## Pseudomonas aeruginosa Uncharacterized protein (PA1560)

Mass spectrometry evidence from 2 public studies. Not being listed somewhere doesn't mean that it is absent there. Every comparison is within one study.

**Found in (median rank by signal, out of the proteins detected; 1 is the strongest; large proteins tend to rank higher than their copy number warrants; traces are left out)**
- cultured cells (Pseudomonas aeruginosa with Pseudomonas phage WCHPA-P1): #810 of 3400 (1 study)

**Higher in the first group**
- carbenicillin (4 h) vs untreated 4 h control — Pseudomonas aeruginosa clinical isolate LESB58 grown in cation-adjusted Mueller-Hinton broth — 1.9× (n=4)

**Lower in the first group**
- piperacillin (4 h) vs untreated 4 h control — Pseudomonas aeruginosa clinical isolate LESB58 grown in cation-adjusted Mueller-Hinton broth — 6.7× (n=4)